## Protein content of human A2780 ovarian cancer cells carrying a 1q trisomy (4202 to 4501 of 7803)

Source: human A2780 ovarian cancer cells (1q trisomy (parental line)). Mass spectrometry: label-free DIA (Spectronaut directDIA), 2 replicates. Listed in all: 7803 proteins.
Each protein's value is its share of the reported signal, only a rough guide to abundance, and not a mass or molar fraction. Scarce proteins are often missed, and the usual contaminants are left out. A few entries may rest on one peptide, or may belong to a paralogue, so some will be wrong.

MSI2 (RNA-binding protein Musashi homolog 2) [Q96DH6]: 29 ppm; RRP36 (Ribosomal RNA processing protein 36 homolog) [Q96EU6]: 29 ppm; WAPL (Wings apart-like protein homolog) [Q7Z5K2]: 29 ppm; POLR3C (DNA-directed RNA polymerase III subunit RPC3) [Q9BUI4]: 29 ppm; RPAIN (RPA-interacting protein) [Q86UA6]: 29 ppm; TP53BP2 (Apoptosis-stimulating of p53 protein 2) [Q13625]: 29 ppm; TTI2 (TELO2-interacting protein 2) [Q6NXR4]: 29 ppm; TSEN54 (tRNA-splicing endonuclease subunit Sen54) [Q7Z6J9]: 29 ppm; MECP2 (Methyl-CpG-binding protein 2) [P51608]: 29 ppm; TMED8 (Protein TMED8) [Q6PL24]: 29 ppm; KIDINS220 (Kinase D-interacting substrate of 220 kDa) [Q9ULH0]: 29 ppm; HSF2 (Heat shock factor protein 2) [Q03933]: 29 ppm; BECN1 (Beclin-1) [Q14457]: 29 ppm; SEC11C (Signal peptidase complex catalytic subunit SEC11C) [Q9BY50]: 29 ppm; AGTRAP (Type-1 angiotensin II receptor-associated protein) [Q6RW13]: 29 ppm; FMC1 (Protein FMC1 homolog) [Q96HJ9]: 29 ppm; ARNT (Aryl hydrocarbon receptor nuclear translocator) [P27540]: 29 ppm; APOOL (MICOS complex subunit MIC27) [Q6UXV4]: 29 ppm; CHTF18 (Chromosome transmission fidelity protein 18 homolog) [Q8WVB6]: 29 ppm; RGS10 (Regulator of G-protein signaling 10) [O43665]: 29 ppm; ATG16L1 (Autophagy-related protein 16-1) [Q676U5]: 29 ppm; PIGK (GPI-anchor transamidase) [Q92643]: 29 ppm; SMARCB1 (SWI/SNF-related matrix-associated actin-dependent regulator of chromatin subfamily B member 1) [Q12824]: 29 ppm.
RNF149 (E3 ubiquitin-protein ligase RNF149) [Q8NC42]: 29 ppm; RIOX2 (Ribosomal oxygenase 2) [Q8IUF8]: 29 ppm; MRPS33 (Small ribosomal subunit protein mS33) [Q9Y291]: 29 ppm; CHEK2 (Serine/threonine-protein kinase Chk2) [O96017]: 29 ppm; VPS33B (Vacuolar protein sorting-associated protein 33B) [Q9H267]: 29 ppm; HIRIP3 (HIRA-interacting protein 3) [Q9BW71]: 29 ppm; ALKBH2 (DNA oxidative demethylase ALKBH2) [Q6NS38]: 29 ppm; GLE1 (mRNA export factor GLE1) [Q53GS7]: 29 ppm; MED23 (Mediator of RNA polymerase II transcription subunit 23) [Q9ULK4]: 29 ppm; TNC (Tenascin) [P24821]: 29 ppm; TEAD1 (Transcriptional enhancer factor TEF-1) [P28347]: 29 ppm; KATNA1 (Katanin p60 ATPase-containing subunit A1) [O75449]: 29 ppm; EXOC5 (Exocyst complex component 5) [O00471]: 29 ppm; TM7SF2 (Delta(14)-sterol reductase TM7SF2) [O76062]: 29 ppm; PUDP (Pseudouridine-5'-phosphatase) [Q08623]: 29 ppm; NCS1 (Neuronal calcium sensor 1) [P62166]: 29 ppm; LRCH3 (DISP complex protein LRCH3) [Q96II8]: 29 ppm; TMX4 (Thioredoxin-related transmembrane protein 4) [Q9H1E5]: 29 ppm; ABL2 (Tyrosine-protein kinase ABL2) [P42684]: 29 ppm; NEXN (Nexilin) [Q0ZGT2]: 29 ppm; STAT2 (Signal transducer and activator of transcription 2) [P52630]: 29 ppm; ATPAF1 (ATP synthase mitochondrial F1 complex assembly factor 1) [Q5TC12]: 29 ppm; IFRD2 (Interferon-related developmental regulator 2) [Q12894]: 29 ppm.
NUMB (Protein numb homolog) [P49757]: 29 ppm; SCPEP1 (Retinoid-inducible serine carboxypeptidase) [Q9HB40]: 29 ppm; HACD2 (Very-long-chain (3R)-3-hydroxyacyl-CoA dehydratase 2) [Q6Y1H2]: 29 ppm; FAM133B (Protein FAM133B) [Q5BKY9]: 29 ppm; SUPT7L (STAGA complex 65 subunit gamma) [O94864]: 29 ppm; VAMP3 (Vesicle-associated membrane protein 3) [Q15836]: 29 ppm; PIAS2 (E3 SUMO-protein ligase PIAS2) [O75928]: 29 ppm; ELP5 (Elongator complex protein 5) [Q8TE02]: 29 ppm; PLEKHA6 (Pleckstrin homology domain-containing family A member 6) [Q9Y2H5]: 29 ppm; RFX5 (DNA-binding protein RFX5) [P48382]: 29 ppm; RPUSD2 (Pseudouridylate synthase RPUSD2) [Q8IZ73]: 29 ppm; AFG2B (ATPase family gene 2 protein homolog B) [Q9BVQ7]: 29 ppm; CHD3 (Chromodomain-helicase-DNA-binding protein 3) [Q12873]: 29 ppm; STIM1 (Stromal interaction molecule 1) [Q13586]: 29 ppm; BPTF (Nucleosome-remodeling factor subunit BPTF) [Q12830]: 29 ppm; XRCC3 (DNA repair protein XRCC3) [O43542]: 29 ppm; ZMYND8 (MYND-type zinc finger-containing chromatin reader ZMYND8) [Q9ULU4]: 29 ppm; YOD1 (Ubiquitin thioesterase OTU1) [Q5VVQ6]: 29 ppm; PTPN9 (Tyrosine-protein phosphatase non-receptor type 9) [P43378]: 29 ppm; TXN2 (Thioredoxin, mitochondrial) [Q99757]: 28 ppm; CDC42BPB (Serine/threonine-protein kinase MRCK beta) [Q9Y5S2]: 28 ppm; MEOX2 (Homeobox protein MOX-2) [P50222]: 28 ppm; RAD9A (Cell cycle checkpoint control protein RAD9A) [Q99638]: 28 ppm.
LPGAT1 (Acyl-CoA:lysophosphatidylglycerol acyltransferase 1) [Q92604]: 28 ppm; HMOX1 (Heme oxygenase 1) [P09601]: 28 ppm; KCT2 (Keratinocyte-associated transmembrane protein 2) [Q8NC54]: 28 ppm; GOLGA7 (Golgin subfamily A member 7) [Q7Z5G4]: 28 ppm; CYBC1 (Cytochrome b-245 chaperone 1) [Q9BQA9]: 28 ppm; MT-ND3 (NADH-ubiquinone oxidoreductase chain 3) [P03897]: 28 ppm; SNX9 (Sorting nexin-9) [Q9Y5X1]: 28 ppm; ACSF2 (Medium-chain acyl-CoA ligase ACSF2, mitochondrial) [Q96CM8]: 28 ppm; PIK3R4 (Phosphoinositide 3-kinase regulatory subunit 4) [Q99570]: 28 ppm; BRD3 (Bromodomain-containing protein 3) [Q15059]: 28 ppm; ISOC2 (Isochorismatase domain-containing protein 2) [Q96AB3]: 28 ppm; SSH1 (Protein phosphatase Slingshot homolog 1) [Q8WYL5]: 28 ppm; C8orf82 (UPF0598 protein C8orf82) [Q6P1X6]: 28 ppm; Q6ZSR9 (Uncharacterized protein FLJ45252): 28 ppm; CACNA2D1 (Voltage-dependent calcium channel subunit alpha-2/delta-1) [P54289]: 28 ppm; OTUD4 (OTU domain-containing protein 4) [Q01804]: 28 ppm; DECR2 (Peroxisomal 2,4-dienoyl-CoA reductase [(3E)-enoyl-CoA-producing]) [Q9NUI1]: 28 ppm; SCFD2 (Sec1 family domain-containing protein 2) [Q8WU76]: 28 ppm; THADA (tRNA (32-2'-O)-methyltransferase regulator THADA) [Q6YHU6]: 28 ppm; AP1G2 (AP-1 complex subunit gamma-like 2) [O75843]: 28 ppm; INCENP (Inner centromere protein) [Q9NQS7]: 28 ppm; PRKRIP1 (PRKR-interacting protein 1) [Q9H875]: 28 ppm; PARS2 (Probable proline--tRNA ligase, mitochondrial) [Q7L3T8]: 28 ppm.
MTPAP (Poly(A) RNA polymerase, mitochondrial) [Q9NVV4]: 28 ppm; SPRY2 (Protein sprouty homolog 2) [O43597]: 28 ppm; YBEY (Endoribonuclease YbeY) [P58557]: 28 ppm; PXK (PX domain-containing protein kinase-like protein) [Q7Z7A4]: 28 ppm; NARF (Nuclear prelamin A recognition factor) [Q9UHQ1]: 28 ppm; CCN1 (CCN family member 1) [O00622]: 28 ppm; NUF2 (Kinetochore protein Nuf2) [Q9BZD4]: 28 ppm; KDM2A (Lysine-specific demethylase 2A) [Q9Y2K7]: 28 ppm; KIFC1 (Kinesin-like protein KIFC1) [Q9BW19]: 28 ppm; FBXL12 (F-box/LRR-repeat protein 12) [Q9NXK8]: 28 ppm; B2M (Beta-2-microglobulin) [P61769]: 28 ppm; WDR4 (tRNA (guanine-N(7)-)-methyltransferase non-catalytic subunit WDR4) [P57081]: 28 ppm; CHMP4C (Charged multivesicular body protein 4c) [Q96CF2]: 28 ppm; DDX55 (ATP-dependent RNA helicase DDX55) [Q8NHQ9]: 28 ppm; ELMOD2 (ELMO domain-containing protein 2) [Q8IZ81]: 28 ppm; CNST (Consortin) [Q6PJW8]: 28 ppm; PCCA (Propionyl-CoA carboxylase alpha chain, mitochondrial) [P05165]: 28 ppm; GOLPH3L (Golgi phosphoprotein 3-like) [Q9H4A5]: 28 ppm; IGFBP7 (Insulin-like growth factor-binding protein 7) [Q16270]: 28 ppm; AACS (Acetoacetyl-CoA synthetase) [Q86V21]: 28 ppm; YIPF5 (Protein YIPF5) [Q969M3]: 28 ppm; WRAP53 (Telomerase Cajal body protein 1) [Q9BUR4]: 28 ppm; TDP2 (Tyrosyl-DNA phosphodiesterase 2) [O95551]: 28 ppm.
DHODH (Dihydroorotate dehydrogenase (quinone), mitochondrial) [Q02127]: 28 ppm; NT5C3B (7-methylguanosine phosphate-specific 5'-nucleotidase) [Q969T7]: 28 ppm; LITAF (Lipopolysaccharide-induced tumor necrosis factor-alpha factor) [Q99732]: 28 ppm; COL5A2 (Collagen alpha-2(V) chain) [P05997]: 28 ppm; COMMD9 (COMM domain-containing protein 9) [Q9P000]: 28 ppm; DYNLT1 (Dynein light chain Tctex-type 1) [P63172]: 28 ppm; IGF1R (Insulin-like growth factor 1 receptor) [P08069]: 28 ppm; TBPL1 (TATA box-binding protein-like 1) [P62380]: 28 ppm; H3-3A (Histone H3.3) [P84243]: 28 ppm; P3H4 (Endoplasmic reticulum protein SC65) [Q92791]: 28 ppm; TRAPPC11 (Trafficking protein particle complex subunit 11) [Q7Z392]: 28 ppm; MGAT1 (Alpha-1,3-mannosyl-glycoprotein 2-beta-N-acetylglucosaminyltransferase) [P26572]: 28 ppm; DDX59 (Probable ATP-dependent RNA helicase DDX59) [Q5T1V6]: 28 ppm; GCC2 (GRIP and coiled-coil domain-containing protein 2) [Q8IWJ2]: 28 ppm; B4GAT1 (Beta-1,4-glucuronyltransferase 1) [O43505]: 28 ppm; SNX18 (Sorting nexin-18) [Q96RF0]: 28 ppm; CCNA2 (Cyclin-A2) [P20248]: 28 ppm; ARMC1 (Armadillo repeat-containing protein 1) [Q9NVT9]: 28 ppm; GK/GK3 (Glycerol kinase) [P32189]: 28 ppm; TRAPPC12 (Trafficking protein particle complex subunit 12) [Q8WVT3]: 28 ppm; UHRF2 (E3 ubiquitin-protein ligase UHRF2) [Q96PU4]: 27 ppm; DPAGT1 (UDP-N-acetylglucosamine--dolichyl-phosphate N-acetylglucosaminephosphotransferase) [Q9H3H5]: 27 ppm; SKA2 (Spindle and kinetochore-associated protein 2) [Q8WVK7]: 27 ppm.
SDCBP2 (Syntenin-2) [Q9H190]: 27 ppm; CCDC50 (Coiled-coil domain-containing protein 50) [Q8IVM0]: 27 ppm; SELENOF (Selenoprotein F) [O60613]: 27 ppm; POLR3D (DNA-directed RNA polymerase III subunit RPC4) [P05423]: 27 ppm; KIF1B (Kinesin-like protein KIF1B) [O60333]: 27 ppm; QSER1 (Glutamine and serine-rich protein 1) [Q2KHR3]: 27 ppm; DNAJB14 (DnaJ homolog subfamily B member 14) [Q8TBM8]: 27 ppm; MFN2 (Mitofusin-2) [O95140]: 27 ppm; BCORL1 (BCL-6 corepressor-like protein 1) [Q5H9F3]: 27 ppm; MPI (Mannose-6-phosphate isomerase) [P34949]: 27 ppm; SIL1 (Nucleotide exchange factor SIL1) [Q9H173]: 27 ppm; DENND10 (DENN domain-containing protein 10) [Q8TCE6]: 27 ppm; FN3KRP (Ketosamine-3-kinase) [Q9HA64]: 27 ppm; ZC3H7A (Zinc finger CCCH domain-containing protein 7A) [Q8IWR0]: 27 ppm; KIF1C (Kinesin-like protein KIF1C) [O43896]: 27 ppm; MAN2B1 (Lysosomal alpha-mannosidase) [O00754]: 27 ppm; HAUS8 (HAUS augmin-like complex subunit 8) [Q9BT25]: 27 ppm; TAF6 (Transcription initiation factor TFIID subunit 6) [P49848]: 27 ppm; ITGA1 (Integrin alpha-1) [P56199]: 27 ppm; RAB27A (Ras-related protein Rab-27A) [P51159]: 27 ppm; MVP (Major vault protein) [Q14764]: 27 ppm; TPRKB (EKC/KEOPS complex subunit TPRKB) [Q9Y3C4]: 27 ppm; CUX1 (Protein CASP) [Q13948]: 27 ppm.
MCFD2 (Multiple coagulation factor deficiency protein 2) [Q8NI22]: 27 ppm; PINX1 (PIN2/TERF1-interacting telomerase inhibitor 1) [Q96BK5]: 27 ppm; NEDD4L (E3 ubiquitin-protein ligase NEDD4-like) [Q96PU5]: 27 ppm; C5orf22 (UPF0489 protein C5orf22) [Q49AR2]: 27 ppm; ISCU (Iron-sulfur cluster assembly enzyme ISCU) [Q9H1K1]: 27 ppm; ELOVL4 (Very long chain fatty acid elongase 4) [Q9GZR5]: 27 ppm; TPMT (Thiopurine S-methyltransferase) [P51580]: 27 ppm; SURF1 (Surfeit locus protein 1) [Q15526]: 27 ppm; UBA5 (Ubiquitin-like modifier-activating enzyme 5) [Q9GZZ9]: 27 ppm; NDC80 (Kinetochore protein NDC80 homolog) [O14777]: 27 ppm; TMEM35B (Transmembrane protein 35B) [Q8NCS4]: 27 ppm; PEX3 (Peroxisomal biogenesis factor 3) [P56589]: 27 ppm; MRFAP1 (MORF4 family-associated protein 1) [Q9Y605]: 27 ppm; RETSAT (All-trans-retinol 13,14-reductase) [Q6NUM9]: 27 ppm; SNX7 (Sorting nexin-7) [Q9UNH6]: 27 ppm; APOBEC3B (DNA dC->dU-editing enzyme APOBEC-3B) [Q9UH17]: 27 ppm; DUS3L (tRNA-dihydrouridine(47) synthase [NAD(P)(+)]-like) [Q96G46]: 27 ppm; OSBPL1A (Oxysterol-binding protein-related protein 1) [Q9BXW6]: 27 ppm; SEL1L (Protein sel-1 homolog 1) [Q9UBV2]: 27 ppm; SFT2D3 (Vesicle transport protein SFT2C) [Q587I9]: 27 ppm; CHD7 (Chromodomain-helicase-DNA-binding protein 7) [Q9P2D1]: 27 ppm; MTFR1L (Mitochondrial fission regulator 1-like) [Q9H019]: 27 ppm; ALG3 (Dol-P-Man:Man(5)GlcNAc(2)-PP-Dol alpha-1,3-mannosyltransferase) [Q92685]: 27 ppm.
MRC2 (C-type mannose receptor 2) [Q9UBG0]: 27 ppm; SUOX (Sulfite oxidase, mitochondrial) [P51687]: 27 ppm; GULP1 (PTB domain-containing engulfment adapter protein 1) [Q9UBP9]: 27 ppm; OTUD7B (OTU domain-containing protein 7B) [Q6GQQ9]: 27 ppm; POLR2J (DNA-directed RNA polymerase II subunit RPB11-a) [P52435]: 27 ppm; ZNF580 (Zinc finger protein 580) [Q9UK33]: 27 ppm; GFM2 (Ribosome-releasing factor 2, mitochondrial) [Q969S9]: 27 ppm; ACOT11 (Acyl-coenzyme A thioesterase 11) [Q8WXI4]: 27 ppm; EDRF1 (Erythroid differentiation-related factor 1) [Q3B7T1]: 27 ppm; TRIT1 (tRNA dimethylallyltransferase) [Q9H3H1]: 27 ppm; PSRC1 (Proline/serine-rich coiled-coil protein 1) [Q6PGN9]: 27 ppm; NDUFAF1 (Complex I intermediate-associated protein 30, mitochondrial) [Q9Y375]: 27 ppm; CCDC9B (Coiled-coil domain-containing protein 9B) [Q6ZUT6]: 27 ppm; AMFR (E3 ubiquitin-protein ligase AMFR) [Q9UKV5]: 27 ppm; CHCHD4 (Mitochondrial intermembrane space import and assembly protein 40) [Q8N4Q1]: 27 ppm; BPHL (Serine hydrolase BPHL) [Q86WA6]: 27 ppm; TAF9 (Transcription initiation factor TFIID subunit 9) [Q16594]: 27 ppm; CNTNAP1 (Contactin-associated protein 1) [P78357]: 27 ppm; RPP40 (Ribonuclease P protein subunit p40) [O75818]: 27 ppm; HACE1 (E3 ubiquitin-protein ligase HACE1) [Q8IYU2]: 27 ppm; C15orf40 (UPF0235 protein C15orf40) [Q8WUR7]: 27 ppm; USP9Y (Ubiquitin carboxyl-terminal hydrolase 9Y) [O00507]: 27 ppm; SLC35E1 (Solute carrier family 35 member E1) [Q96K37]: 27 ppm.
ALG1 (Chitobiosyldiphosphodolichol beta-mannosyltransferase) [Q9BT22]: 27 ppm; DOLK (Dolichol kinase) [Q9UPQ8]: 27 ppm; DYNC2H1 (Cytoplasmic dynein 2 heavy chain 1) [Q8NCM8]: 27 ppm; HMG20A (High mobility group protein 20A) [Q9NP66]: 27 ppm; TYRP1 (5,6-dihydroxyindole-2-carboxylic acid oxidase) [P17643]: 27 ppm; MST1R (Macrophage-stimulating protein receptor) [Q04912]: 27 ppm; SHPRH (E3 ubiquitin-protein ligase SHPRH) [Q149N8]: 27 ppm; ACTR10 (Actin-related protein 10) [Q9NZ32]: 27 ppm; COMMD10 (COMM domain-containing protein 10) [Q9Y6G5]: 27 ppm; KNSTRN (Small kinetochore-associated protein) [Q9Y448]: 26 ppm; PPHLN1 (Periphilin-1) [Q8NEY8]: 26 ppm; NSL1 (Kinetochore-associated protein NSL1 homolog) [Q96IY1]: 26 ppm; LIX1L (LIX1-like protein) [Q8IVB5]: 26 ppm; SUFU (Suppressor of fused homolog) [Q9UMX1]: 26 ppm; RPL37 (Large ribosomal subunit protein eL37) [P61927]: 26 ppm; RBM6 (RNA-binding protein 6) [P78332]: 26 ppm; CCNY (Cyclin-Y) [Q8ND76]: 26 ppm; HMGCL (Hydroxymethylglutaryl-CoA lyase, mitochondrial) [P35914]: 26 ppm; VCPIP1 (Deubiquitinating protein VCPIP1) [Q96JH7]: 26 ppm; FECH (Ferrochelatase, mitochondrial) [P22830]: 26 ppm; CDC26 (Anaphase-promoting complex subunit CDC26) [Q8NHZ8]: 26 ppm; DPH5 (Diphthine methyl ester synthase) [Q9H2P9]: 26 ppm; ALG9 (Alpha-1,2-mannosyltransferase ALG9) [Q9H6U8]: 26 ppm.
MAPKAPK2 (MAP kinase-activated protein kinase 2) [P49137]: 26 ppm; RASA1 (Ras GTPase-activating protein 1) [P20936]: 26 ppm; TSPYL1 (Testis-specific Y-encoded-like protein 1) [Q9H0U9]: 26 ppm; TRIP4 (Activating signal cointegrator 1) [Q15650]: 26 ppm; VPS37B (Vacuolar protein sorting-associated protein 37B) [Q9H9H4]: 26 ppm; COX15 (Heme A synthase COX15) [Q7KZN9]: 26 ppm; ZCCHC9 (Zinc finger CCHC domain-containing protein 9) [Q8N567]: 26 ppm; RBMXL1 (RNA binding motif protein, X-linked-like-1) [Q96E39]: 26 ppm; TUBGCP4 (Gamma-tubulin complex component 4) [Q9UGJ1]: 26 ppm; EHBP1 (EH domain-binding protein 1) [Q8NDI1]: 26 ppm; TDRKH (Tudor and KH domain-containing protein) [Q9Y2W6]: 26 ppm; MYO1D (Unconventional myosin-Id) [O94832]: 26 ppm; VRK2 (Serine/threonine-protein kinase VRK2) [Q86Y07]: 26 ppm; LRRFIP2 (Leucine-rich repeat flightless-interacting protein 2) [Q9Y608]: 26 ppm; PAK4 (Serine/threonine-protein kinase PAK 4) [O96013]: 26 ppm; BLOC1S3 (Biogenesis of lysosome-related organelles complex 1 subunit 3) [Q6QNY0]: 26 ppm; FBLN1 (Fibulin-1) [P23142]: 26 ppm; USP4 (Ubiquitin carboxyl-terminal hydrolase 4) [Q13107]: 26 ppm; UBE2G2 (Ubiquitin-conjugating enzyme E2 G2) [P60604]: 26 ppm; ANAPC10 (Anaphase-promoting complex subunit 10) [Q9UM13]: 26 ppm; AHCYL2 (Adenosylhomocysteinase 3) [Q96HN2]: 26 ppm; ALG6 (Dolichyl pyrophosphate Man9GlcNAc2 alpha-1,3-glucosyltransferase) [Q9Y672]: 26 ppm; IFITM3 (Interferon-induced transmembrane protein 3) [Q01628]: 26 ppm.
ZNF512B (Zinc finger protein 512B) [Q96KM6]: 26 ppm; ARPIN (Arpin) [Q7Z6K5]: 26 ppm; PON2 (Serum paraoxonase/arylesterase 2) [Q15165]: 26 ppm; ZNF280C (Zinc finger protein 280C) [Q8ND82]: 26 ppm; THAP11 (THAP domain-containing protein 11) [Q96EK4]: 26 ppm; NDFIP1 (NEDD4 family-interacting protein 1) [Q9BT67]: 26 ppm; PAXX (Protein PAXX) [Q9BUH6]: 26 ppm; MTR (Methionine synthase) [Q99707]: 26 ppm; TMEM9B (Transmembrane protein 9B) [Q9NQ34]: 26 ppm; MTMR2 (Phosphatidylinositol-3,5-bisphosphate 3-phosphatase MTMR2) [Q13614]: 26 ppm; RAMAC (RNA guanine-N7 methyltransferase activating subunit) [Q9BTL3]: 26 ppm; NOTCH3 (Neurogenic locus notch homolog protein 3) [Q9UM47]: 26 ppm; KGD4 (Alpha-ketoglutarate dehydrogenase component 4) [P82909]: 26 ppm; ADAM17 (Disintegrin and metalloproteinase domain-containing protein 17) [P78536]: 26 ppm; BNIP1 (Vesicle transport protein SEC20) [Q12981]: 26 ppm; KEAP1 (Kelch-like ECH-associated protein 1) [Q14145]: 26 ppm; SGF29 (SAGA-associated factor 29) [Q96ES7]: 26 ppm; CGN (Cingulin) [Q9P2M7]: 26 ppm; ZNHIT6 (Box C/D snoRNA protein 1) [Q9NWK9]: 26 ppm; CLDND1 (Claudin domain-containing protein 1) [Q9NY35]: 26 ppm; CHMP3 (Charged multivesicular body protein 3) [Q9Y3E7]: 26 ppm; PARP2 (Poly [ADP-ribose] polymerase 2) [Q9UGN5]: 26 ppm; MAP4K4 (Mitogen-activated protein kinase kinase kinase kinase 4) [O95819]: 26 ppm.
RAD51C (DNA repair protein RAD51 homolog 3) [O43502]: 26 ppm; AFTPH (Aftiphilin) [Q6ULP2]: 26 ppm; ZHX1 (Zinc fingers and homeoboxes protein 1) [Q9UKY1]: 26 ppm; RASAL2 (Ras GTPase-activating protein nGAP) [Q9UJF2]: 26 ppm; RACGAP1 (Rac GTPase-activating protein 1) [Q9H0H5]: 26 ppm; BCKDK (Branched-chain alpha-ketoacid dehydrogenase kinase) [O14874]: 26 ppm; ERI1 (3'-5' exoribonuclease 1) [Q8IV48]: 26 ppm; MXRA8 (Matrix remodeling-associated protein 8) [Q9BRK3]: 26 ppm; CFAP36 (Cilia- and flagella-associated protein 36) [Q96G28]: 26 ppm; ASXL2 (Putative Polycomb group protein ASXL2) [Q76L83]: 26 ppm; MACROD1 (ADP-ribose glycohydrolase MACROD1) [Q9BQ69]: 26 ppm; PHF19 (PHD finger protein 19) [Q5T6S3]: 26 ppm; USP22 (Ubiquitin carboxyl-terminal hydrolase 22) [Q9UPT9]: 26 ppm; TNFRSF10B (Tumor necrosis factor receptor superfamily member 10B) [O14763]: 26 ppm; MEX3D (RNA-binding protein MEX3D) [Q86XN8]: 26 ppm; PIGO (GPI ethanolamine phosphate transferase 3, catalytic subunit) [Q8TEQ8]: 26 ppm; VPS39 (Vam6/Vps39-like protein) [Q96JC1]: 26 ppm; DHX32 (Putative pre-mRNA-splicing factor ATP-dependent RNA helicase DHX32) [Q7L7V1]: 26 ppm; CSRP2 (Cysteine and glycine-rich protein 2) [Q16527]: 26 ppm; TRPS1 (Zinc finger transcription factor Trps1) [Q9UHF7]: 26 ppm; PYGM (Glycogen phosphorylase, muscle form) [P11217]: 26 ppm; POLE4 (DNA polymerase epsilon subunit 4) [Q9NR33]: 26 ppm; PGPEP1L (Pyroglutamyl-peptidase 1-like protein) [A6NFU8]: 26 ppm.
OPLAH (5-oxoprolinase) [O14841]: 26 ppm.